Neurospora crassa emp-3 ATP-dependent 6-phosphofructokinase

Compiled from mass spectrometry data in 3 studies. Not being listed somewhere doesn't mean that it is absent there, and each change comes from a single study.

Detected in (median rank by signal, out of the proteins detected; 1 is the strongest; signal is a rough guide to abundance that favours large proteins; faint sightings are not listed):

- mycelium	no. 87 of 3600 (1 study)
- conidia	no. 110 of 3600 (1 study)
- cultured cells	no. 150 of 3200 (2 studies, 140 to 150)